Daphnia magna DnaJ subfamily B member (EOG090X07WF)

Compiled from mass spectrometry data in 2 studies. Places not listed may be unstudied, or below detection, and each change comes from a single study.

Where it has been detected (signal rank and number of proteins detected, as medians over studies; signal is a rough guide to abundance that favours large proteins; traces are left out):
whole body	rank 1000 of 4400 (1 study)
gut	rank 1300 of 5000 (1 study)
whole organism	rank 900 of 2300 (1 study)